**Oryza sativa Os01g0120800 Eukaryotic translation initiation factor 3 large subunit**

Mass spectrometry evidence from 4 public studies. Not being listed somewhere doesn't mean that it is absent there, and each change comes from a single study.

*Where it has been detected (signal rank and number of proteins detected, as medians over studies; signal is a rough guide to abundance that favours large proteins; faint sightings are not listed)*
- cultured cells [rank 120 of 1900 (1 study)]
- shoot (Oryza sativa with Rhizoctonia solani) [rank 520 of 4300 (1 study)]
- shoot [rank 520 of 4300 (1 study)]
- seedling [rank 2800 of 4200 (1 study)]

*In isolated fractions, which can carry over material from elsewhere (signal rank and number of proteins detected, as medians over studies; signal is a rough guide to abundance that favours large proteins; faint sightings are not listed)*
- leaf sheath, plasma membrane [rank 170 of 1900 (1 study)]
- shoot, extracellular vesicles [rank 700 of 3900 (1 study)]
- shoot, extracellular vesicles (Oryza sativa with Rhizoctonia solani) [rank 720 of 3300 (1 study)]